# Acinetobacter baumannii Quinoprotein glucose dehydrogenase (gcd) [A0ABX6CJ20]

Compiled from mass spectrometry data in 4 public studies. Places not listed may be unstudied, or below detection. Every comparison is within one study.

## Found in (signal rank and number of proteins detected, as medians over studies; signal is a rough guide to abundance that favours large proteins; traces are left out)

- cultured cells: no. 290 of 1800 (3 studies, 100 to 380)

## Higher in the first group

- lyophilized vs flash-frozen cell pellets before bead-beating [cultured Acinetobacter baumannii multi-drug resistant environmental strain AB472 cells grown in LB broth]: 3.9-fold (n=5)

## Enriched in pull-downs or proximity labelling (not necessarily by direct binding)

- 1x MIC photoaffinity probe with UV vs DMSO control without probe [Acinetobacter baumannii ATCC 17978 cultures, streptavidin pull-downs after photoaffinity labelling]: 2.1-fold (n=4)